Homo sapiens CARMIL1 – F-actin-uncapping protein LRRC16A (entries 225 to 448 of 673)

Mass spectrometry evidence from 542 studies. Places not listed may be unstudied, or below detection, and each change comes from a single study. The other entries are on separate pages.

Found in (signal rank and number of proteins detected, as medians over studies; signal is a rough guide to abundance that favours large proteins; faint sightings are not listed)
* pancreas: no. 3000 of 6300 (2 studies, 2600 to 3500)
* hippocampus: no. 2800 of 5300 (1 study)
* LS1034 cells: no. 3400 of 7900 (1 study)
* SK-OV-3 cells: no. 2600 of 4400 (2 studies, 1900 to 3200)
* iPSC-derived cardiomyocyte differentiation culture: no. 2600 of 4400 (1 study)
* LNCaP AI cells: no. 3200 of 6700 (1 study)
* BeWo b30 cells: no. 2200 of 3300 (1 study)
* DLD-1 cells: no. 2900 of 5600 (6 studies, 1500 to 4700)
* EGI-1 cells: no. 3000 of 5800 (1 study)
* SW620 cells: no. 3200 of 6800 (3 studies, 1500 to 3300)
* epidermis of skin equivalent: no. 2400 of 3700 (1 study)
* Caki-1 cells: no. 2300 of 3400 (1 study)
* liver: no. 3300 of 7000 (3 studies, 1700 to 3800)
* ACHN cells: no. 2300 of 3400 (1 study)
* T24 cells: no. 3500 of 7700 (2 studies, 2900 to 4100)
* LS174T cells: no. 2700 of 4700 (2 studies, 2200 to 3200)
* urothelial tumor cells: no. 2400 of 3700 (1 study)
* anterior lens capsule: no. 2900 of 5500 (1 study)
* Caki-2 cells: no. 2300 of 3300 (1 study)
* MKL-1 cells (Homo sapiens with Merkel cell polyomavirus): no. 2500 of 3900 (1 study)
* medulloblastoma tumor: no. 3600 of 8300 (1 study)
* induced hepatocytes: no. 3000 of 5900 (1 study)
* A549 cells (Homo sapiens with Influenza A virus): no. 3400 of 7100 (4 studies, 2500 to 4200)
* kidney organoids: no. 2400 of 3500 (1 study)
* LGG275 astrocytoma cells: no. 2900 of 5300 (1 study)
* NCI-H1975 cells: no. 3600 of 7900 (1 study)
* SW48 cells: no. 2300 of 3400 (1 study)
* low-grade serous ovarian carcinoma cell lines: no. 3000 of 5500 (1 study)
* pancreatic tumor: no. 3600 of 8200 (2 studies, 3300 to 4000)
* A549-ACE2 cells (Homo sapiens with Severe acute respiratory syndrome-related coronavirus): no. 3000 of 5700 (1 study)
* cholangiocytes: no. 3500 of 7500 (1 study)
* osteosarcoma cells: no. 3400 of 7100 (1 study)
* stem cell-derived islets: no. 2800 of 4700 (1 study)
* A549 cells (Homo sapiens with Influenza B virus): no. 3000 of 5300 (1 study)
* cerebral cortex: no. 3100 of 5600 (3 studies, 2500 to 3500)
* A375 cells: no. 3900 of 9000 (1 study)
* MDA-MB-415 cells: no. 2700 of 4000 (1 study)
* giant cell tumor of bone cells: no. 3500 of 7000 (1 study)
* pluripotent stem cells: no. 3200 of 5600 (1 study)
* Merkel cell carcinoma xenograft tumor (Homo sapiens with Mus musculus): no. 4400 of 11000 (1 study)
* MFM223 and MDA-MB-231 cells: no. 3500 of 6900 (1 study)
* pancreatic islets: no. 2900 of 4700 (3 studies, 2300 to 4700)
* iPSC-derived cardioids: no. 2900 of 4600 (1 study)
* ChiPS4 cells: no. 2700 of 3900 (1 study)
* stem cell-derived cerebral organoids: no. 3200 of 5600 (1 study)
* RKO cells: no. 3500 of 6500 (4 studies, 2100 to 4600)
* hippocampal graft (Homo sapiens with Mus musculus): no. 3800 of 7600 (1 study)
* SiHa cells (Homo sapiens with Human papillomavirus type 16): no. 2700 of 3900 (1 study)
* skull: no. 3100 of 5100 (1 study)
* DAOY cells: no. 3400 of 5900 (2 studies, 3000 to 3700)
* SNU-423 cells: no. 3600 of 6600 (1 study)
* tonsil: no. 3100 of 5000 (1 study)
* VL-17A cells: no. 3400 of 6100 (1 study)
* glioblastoma cells: no. 4100 of 8700 (2 studies, 2400 to 5800)
* U251 cells: no. 3600 of 6600 (2 studies, 3100 to 4100)
* HPAF-II cells: no. 3100 of 4900 (1 study)
* VCaP cells: no. 3700 of 7100 (1 study)
* LP-1 cells: no. 4000 of 8100 (1 study)
* limbal epithelial stem cells: no. 2800 of 4100 (1 study)
* trophectoderm-like cells: no. 4100 of 8600 (1 study)
* naive T cells: no. 3300 of 5400 (1 study)
* HLE-B3 cells: no. 3100 of 4600 (1 study)
* granulosa cells: no. 3400 of 5700 (1 study)
* KCNR cells: no. 4200 of 8700 (1 study)
* iPSC-derived myoblasts: no. 3500 of 5700 (1 study)
* A1847 cells: no. 3000 of 4400 (1 study)
* HCT-15 cells: no. 3500 of 5900 (2 studies, 3500 to 3600)
* bladder cancer cell lines: no. 3200 of 4900 (1 study)
* vertebra: no. 3500 of 5700 (1 study)
* NCI-H292 cells: no. 3600 of 6000 (1 study)
* bone marrow mesenchymal stromal cells: no. 3500 of 5800 (1 study)
* Huh7 cells (Homo sapiens with Severe acute respiratory syndrome coronavirus 2): no. 3600 of 5900 (2 studies, 2000 to 5100)
* cancer-associated fibroblasts: no. 3700 of 6400 (1 study)
* HUVEC: no. 4300 of 8500 (1 study)
* cerebral organoids: no. 4000 of 7200 (4 studies, 2900 to 5100)
* liver metastasis: no. 3900 of 7000 (1 study)
* SK-MEL-239 cells: no. 3200 of 4700 (1 study)
* HEK293 cells: no. 4000 of 7200 (19 studies, middle half 3400 to 4600)
* thoracic aorta: no. 3900 of 6800 (1 study)
* cancer cell lines: no. 3900 of 6900 (2 studies, 2800 to 5100)
* Flp-In T-REx 293 cells: no. 4300 of 8300 (1 study)
* HAP1 cells: no. 4000 of 7100 (9 studies, middle half 2100 to 4300)
* luminal progenitor cells: no. 3600 of 5800 (1 study)
* synovial fibroblasts: no. 3700 of 6000 (1 study)
* hTERT RPE-1 cells: no. 4200 of 7800 (2 studies, 3900 to 4500)
* differentiated neural progenitor cells: no. 3700 of 5900 (1 study)
* SaOS-2 cells: no. 4000 of 7000 (1 study)
* HEK293T cells: no. 4200 of 7500 (12 studies, middle half 3400 to 4700)
* induced neurons: no. 4600 of 8700 (2 studies, 4400 to 4800)
* OV81.2 cells: no. 4200 of 7200 (1 study)
* Huh7 cells: no. 4400 of 7900 (6 studies, 3000 to 5500)
* MD55A3 cells: no. 4300 of 7700 (1 study)
* dermal fibroblasts: no. 3900 of 6300 (2 studies, 2800 to 5100)
* bone marrow mesenchymal stem cells: no. 4200 of 7100 (1 study)
* brain organoids (Homo sapiens with Oropouche virus): no. 3600 of 5200 (1 study)
* LNCaP cells: no. 4000 of 6300 (4 studies, 2700 to 4300)
* pelvis bone marrow: no. 3700 of 5500 (1 study)
* CD34+ hematopoietic stem/progenitor cells: no. 4200 of 7000 (1 study)
* germinal vesicle oocytes: no. 3900 of 6000 (1 study)
* iPSC-derived midbrain progenitor cells: no. 4100 of 6700 (1 study)
* HEK293 Flp-In cells: no. 4700 of 8400 (1 study)
* PSN1 cells: no. 4800 of 8900 (1 study)
* cultured adipocytes: no. 4000 of 6000 (1 study)
* fibroblasts (Homo sapiens with Human betaherpesvirus 5): no. 4300 of 6900 (1 study)
* NCI-H660 cells: no. 5000 of 9500 (1 study)
* blastocyst: no. 3900 of 5800 (1 study)
* IMR-90 cells: no. 4800 of 8500 (1 study)
* liver sinusoidal endothelial cells: no. 4300 of 6800 (1 study)
* cardiac organoids: no. 4300 of 6600 (1 study)
* 293T cells (Homo sapiens with Severe acute respiratory syndrome coronavirus 2): no. 4600 of 7600 (1 study)
* iPSC-derived endothelial cells: no. 4300 of 6700 (1 study)
* 293T cells: no. 4600 of 7600 (1 study)
* MIA PaCa-2 cells: no. 5000 of 8600 (1 study)
* SK-MEL-2 cells: no. 4400 of 6600 (1 study)
* KBM-7 cells: no. 4800 of 7500 (1 study)
* NB1 cells: no. 5000 of 8300 (2 studies, 4100 to 5900)
* Ishikawa cells: no. 4600 of 6800 (1 study)
* A431 cells: no. 5000 of 8000 (2 studies, 4600 to 5500)
* QBI-293 cells: no. 4700 of 7000 (1 study)
* WM239A cells: no. 4800 of 7200 (1 study)
* HepG2 cells: no. 5300 of 8400 (4 studies, 1400 to 5600)
* Flp-In 293 cells: no. 5000 of 7700 (1 study)
* HT-1080 cells: no. 5400 of 8500 (2 studies, 5200 to 5700)
* T-REx-293 cells: no. 5600 of 8900 (1 study)
* endothelial colony forming cells: no. 5400 of 8300 (1 study)
* SH-SY5Y cells: no. 5600 of 8700 (5 studies, 4400 to 6000)
* SK-MEL-147 cells: no. 5500 of 8000 (1 study)
* iPSC-derived neural cells: no. 5700 of 8300 (1 study)
* mobilized peripheral blood CD34+ cells: no. 5700 of 8300 (1 study)

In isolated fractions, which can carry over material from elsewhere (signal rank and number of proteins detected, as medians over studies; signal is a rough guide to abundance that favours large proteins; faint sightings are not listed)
* plasma cells, cell surface: no. 100 of 3500 (1 study)
* SK-BR-3 cells, membranes: no. 440 of 2500 (1 study)
* T47D cells, mitochondria: no. 460 of 2100 (1 study)
* C-33 A cells, cytoplasm: no. 480 of 2300 (1 study)
* MDA-MB-231 cells, mitochondria: no. 470 of 2100 (1 study)
* fibroblasts, organelles (Homo sapiens with Murine respirovirus): no. 930 of 6700 (1 study)
* white matter, extracellular vesicles: no. 680 of 3500 (1 study)
* MCF-12F cells, mitochondria: no. 560 of 2100 (1 study)
* fibroblasts, organelles: no. 1100 of 6700 (1 study)
* amniotic fluid, extracellular vesicles: no. 930 of 3400 (1 study)
* hippocampus, lysis buffer extract: no. 1100 of 4300 (1 study)
* RPMI 8226 cells, cell surface: no. 1000 of 3400 (1 study)
* HCT116 cells, nucleus: no. 1200 of 4700 (1 study)
* fibroblasts, nucleus (Homo sapiens with Murine respirovirus): no. 1700 of 6600 (1 study)
* LAPC-4 cells, extracellular vesicles: no. 1600 of 5600 (1 study)
* fibroblasts, nucleus: no. 1700 of 6600 (1 study)
* fibroblasts, cytosol: no. 1700 of 6100 (1 study)
* fibroblasts, cytosol (Homo sapiens with Murine respirovirus): no. 1700 of 5900 (1 study)

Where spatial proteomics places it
* cytosol: NCI-H1568 cells, NCI-H2009 cells
* nucleus (UniProt gives cytoplasm and cytoskeleton): CFBE41o- cells

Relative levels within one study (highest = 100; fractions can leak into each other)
* biliary tract cancer cell lines 100, kidney cancer cell lines 98, large intestine cancer cell lines 70, breast cancer cell lines 61, down to soft tissue cancer cell lines 15
* HCC1419 cells 100, CAL-51 cells 75, HCC38 cells 67, BT-20 cells 62, down to T47D cells 41
* induced pluripotent stem cells 100, foreskin fibroblasts 42, embryoid bodies 41
* HT-29 cells 100, induced pluripotent stem cells 99, RKO cells 36
* embryoid bodies 100, embryonic stem cells 94, foreskin fibroblasts 56
* SD-1 cells 100, SET-2 cells 4, HEL92.1.7 cells 2
* SK-MEL-1 cells 100, G-361 cells 66, SH-4 cells 53, SK-MEL-3 cells 51, down to A375 cells 20
* COG-LL-356h cells 100, CCRF-SB cells 92, TALL-104 cells 82, TANOUE cells 51, down to 697 cells 7
* COR-L24 cells 100, TT cells 82, KYSE-270 cells 64, SU.86.86 cells 6
* SK-BR-3 cells membranes 100, PNT2 cells membranes 31, Caco-2 cells membranes 27
* induced pluripotent stem cells 100, iPSC-derived endothelial cells 22
* CAL-33 cells 100, HEK293T cells 28, SK-N-AS cells 20, Jurkat cells 9
* HCT116 cells 100, RPE1 cells 58, HEK293T cells 52, U2OS cells 43
* HLE cells 100, HuH-6 cells 90, Hep3B cells 89, HLF cells 71, down to SNU-387 cells 12
* NCI-H2030 cells 100, NCI-H1975 cells 89, MCF7 cells 72, SK-MEL-2 cells 59, down to BLM cells 23
* AsPC-1 cells 100, Panc 10.05 cells 79, SW1990 cells 43, HPAC cells 42, down to MIA PaCa-2 cells 1
* GAMG cells 100, MCF7 cells 58, A549 cells 41, RKO cells 31, down to HepG2 cells 3
* HLE cells 100, Huh-6 cells 90, Hep3B cells 89, HLF cells 71, down to SNU-387 cells 12
* KURAMOCHI cells 100, JHOC-5 cells 82, IGROV1 cells 76, CaOV3 cells 48, down to ES-2 cells 11

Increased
* 2-cell embryo vs germinal vesicle oocyte [human oocytes and preimplantation embryos from clinically discarded material]: 7.8-fold (n=2)
* osteogenic induction for 14 days vs growth medium (day 0), control shRNA cells [human ASC/TERT1 adipose-derived mesenchymal stem cells carrying a control shRNA vector]: quantified only in shCtrl day 14 (n=3)
* SARS-CoV-2 infection (24 h) vs mock [human Calu-3 cells]: 1.8-fold (n=3)
* conversion into adipocyte-like cells vs non-converted fibroblasts [normal human dermal fibroblasts cultured in vitro]: quantified only in Adipocyte-like (n=6)
* Barrett's esophagus vs normal esophagus [esophageal biopsies from humans]: 1.8-fold (n=5)
* neoplastic parenchyma vs histologically healthy acinar parenchyma [microdissected parenchymal regions of pancreas from pancreatic ductal adenocarcinoma patients]: 3.8-fold (n=9)
* SBDS siRNA vs AllStars control siRNA, 4 days [human foreskin fibroblast line hFF]: 1.3-fold (n=3)
* YRDC knockdown vs control knockdown, both in high threonine medium [human GSC456 glioblastoma stem cells]: 1.5-fold (n=4)
* gefitinib-resistant HCC827/GR vs parental HCC827 [human HCC827 lung adenocarcinoma cells]: 2-fold (n=3)
* CSC-enriched spheroids in serum-free 3D culture vs adherent parental cells in serum-containing medium [human HCT116 colorectal cancer cells]: 2-fold (n=3)
* HNF4A DNA-binding domain deletion vs wild type, at day 9 [hepatic progenitor cells (day 9 of differentiation) derived from human embryonic stem cells]: 3.7-fold (n=4)
* HNF4A SUMO consensus motif mutant (K365R, D367A) vs wild type, at day 9 [hepatic progenitor cells (day 9 of differentiation) derived from human embryonic stem cells]: 1.6-fold (n=4)
* HNF4A DNA-binding domain deletion vs wild type, at day 16 [immature hepatocytes (day 16 of differentiation) derived from human embryonic stem cells]: 13-fold (n=4)
* 25 µM mitragynine (24 h) vs DMSO vehicle [human HT-29 colorectal adenocarcinoma cells]: 2.4-fold (n=5)
* 50 µM mitragynine (24 h) vs DMSO vehicle [human HT-29 colorectal adenocarcinoma cells]: 1.8-fold (n=5)
* replicative senescent vs proliferative, both ATP-supplemented [NP-40-insoluble fraction of human IMR90 lung fibroblasts]: 1.6-fold (n=4)
* DMAG-17 (3 days) vs untreated [proliferative early-passage human IMR90 lung fibroblasts]: 1.6-fold (n=3)
* iPSC 201B7 vs parental dermal fibroblasts [human induced pluripotent stem cells 201B7 vs human dermal fibroblasts HDF1388 in culture]: 1.8-fold (n=3)
* passage 0 vs day 17 of differentiation [human induced pluripotent stem cells differentiated into keratinocytes in culture]: 2.5-fold (n=5)
* apical-out suspension culture vs Matrigel culture, both in differentiation medium for 6 days [human jejunal enteroids derived from adult stem cells]: 1.8-fold (n=4)
* differentiation day 2 (48 h) vs proliferating myoblasts (day -1) [immortalized human KM155C25 skeletal muscle satellite cells]: 1.5-fold (n=3)
* differentiation day 3 (72 h) vs proliferating myoblasts (day -1) [immortalized human KM155C25 skeletal muscle satellite cells]: 1.8-fold (n=3)
* differentiation day 4 (96 h) vs proliferating myoblasts (day -1) [immortalized human KM155C25 skeletal muscle satellite cells]: 1.9-fold (n=3)
* hepatocellular carcinoma tumor vs adjacent non-tumor tissue [liver tissue from patients with hepatocellular carcinoma]: 2.5-fold (n=124)
* 10 nM R1881 vs ethanol vehicle [human LNCaP cells grown in charcoal-stripped serum medium]: 2.2-fold (n=3)
* FGF2 (24 h) vs control [human MCF-7 breast cancer cells]: 1.7-fold (n=3)
* long-term estrogen-deprived (LTED) vs parental, both serum-starved and unstimulated [human MCF7 breast cancer cells]: 1.6-fold (n=3)
* long-term estrogen deprivation vs parental regular medium [human MCF7 breast cancer cells]: 1.8-fold (n=3)
* palbociclib (7 days) vs DMSO, in serum-containing medium [human MDA-MB-231 breast cancer cells]: 1.3-fold (n=2)
* doxycycline-induced EWSR1-FLI1 knockdown vs untreated [human MHH-ES-1 Ewing sarcoma cells with doxycycline-inducible EWSR1-FLI1 shRNA]: 1.5-fold (n=3)
* CAF-induced MDSC vs immature dendritic cells [monocyte-derived myeloid cells from healthy human blood donors]: quantified only in CAF-induced MDSC (n=3)
* ONECUT2 induction with doxycycline vs uninduced [human NCI-H510 small cell lung cancer cells with doxycycline-inducible ONECUT2]: 4.1-fold (n=4)
* PC3 prostate cancer cells vs benign RWPE-1 cells, both in MEM [human PC3 prostate cancer cells vs human RWPE-1 benign prostate epithelial cells]: 1.5-fold (n=3)
* signet ring carcinoma cells vs non-cancerous epithelial cells [laser-microdissected cells from formalin-fixed prostate tissue of a patient with signet ring cell carcinoma]: 1.7-fold (n=3)
* day 3 vs day 0 of neuronal induction, 2D culture [human ReNcell neural stem cells differentiated into neurons]: 1.8-fold (n=2)
* day 8 vs day 0 of neuronal induction, 2D culture [human ReNcell neural stem cells differentiated into neurons]: 2.1-fold (n=2)
* day 18 vs day 0 of neuronal induction, 2D culture [human ReNcell neural stem cells differentiated into neurons]: 3.1-fold (n=2)
* day 3 vs day 0 of neuronal induction, 3D culture [human ReNcell neural stem cells differentiated into neurons]: 1.7-fold (n=2); this study has 2 more such comparisons
* abrocitinib 4 weeks vs before treatment, lesional skin [skin tape strips from adults with moderate-to-severe atopic dermatitis, abrocitinib arm]: 2.2-fold (n=11)
* MZ1-resistant vs parental [human SUM159 breast cancer cells]: 2.3-fold (n=4)
* SW620 vs SW480 cells [human SW620 colorectal adenocarcinoma cells vs human SW480 colorectal adenocarcinoma cells]: 1.7-fold (n=3)
* 1 nM R1881 for 14 h vs DMSO [human VCaP prostate cancer cells after 2 days in hormone-deprived medium]: 2-fold (n=3)
* 1 nM R1881 for 28 h vs DMSO [human VCaP prostate cancer cells after 2 days in hormone-deprived medium]: 2.2-fold (n=3)

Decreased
* CR-1-31-B (10 nM, 36 h) vs DMSO [human A375 melanoma cells]: 1.7-fold (n=4)
* doxycycline-induced EWSR1-FLI1 knockdown vs untreated [human A673 Ewing sarcoma cells with doxycycline-inducible EWSR1-FLI1 shRNA]: 1.6-fold (n=3)
* HIV-1 and SARS-CoV-2 co-infection vs mock [primary human brain astrocytes cultured from healthy cortical tissue]: 1.4-fold (n=3)
* EBV infection (2 days) vs uninfected [primary B cells isolated from human peripheral blood and cultured]: 1.6-fold (n=3)
* EBV infection (4 days) vs uninfected [primary B cells isolated from human peripheral blood and cultured]: 1.7-fold (n=3)
* EBV infection (7 days) vs uninfected [primary B cells isolated from human peripheral blood and cultured]: 1.3-fold (n=3)
* cortical organoids (IDMA medium) vs undifferentiated iPSCs [10-week cortical organoids differentiated from human induced pluripotent stem cells vs human induced pluripotent stem cells (UCLiOO017-A-1 line)]: 8.9-fold (n=3)
* cortical organoids (BrainPhys medium) vs undifferentiated iPSCs [10-week cortical organoids differentiated from human induced pluripotent stem cells vs human induced pluripotent stem cells (UCLiOO017-A-1 line)]: 26-fold (n=3)
* embryoid bodies vs iPSCs [embryoid bodies differentiated from human hi12 iPSCs vs human hi12 induced pluripotent stem cells]: 2.5-fold (n=3)
* embryoid body differentiation vs undifferentiated stem cells [embryoid bodies differentiated from human H9 embryonic stem cells vs human H9 embryonic stem cells]: 1.5-fold (n=3)
* invasive carcinoma vs FOXJ1-negative epithelium [laser-microdissected epithelial cells from human fallopian tube lesions and high-grade serous carcinoma]: 1.6-fold (n=6)
* CB039 (24 h) vs DMSO [human HCT-116 colon cancer cells]: 1.6-fold (n=4)
* hypoxia (1% O2, 1 week) vs normoxia (21% O2) [human HEK293 wild-type cells]: 1.6-fold (n=3)